## MTFR1L, Isoform of A0A1L1RY58, Uncharacterized protein in Gallus gallus

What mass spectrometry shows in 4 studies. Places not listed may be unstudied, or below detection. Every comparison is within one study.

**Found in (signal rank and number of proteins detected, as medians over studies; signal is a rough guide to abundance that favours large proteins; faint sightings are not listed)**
* midbrain: rank 3300 of 5800 (1 study)
* DT40 cells: rank 3600 of 6100 (1 study)
* brain: rank 3700 of 6300 (1 study)

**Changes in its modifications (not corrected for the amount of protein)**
* S232 phosphorylation (F1P3T3): 4 h incubation at 37.8 °C vs diapause [chicken embryos (blastoderm)]: 2.7-fold lower (n=3)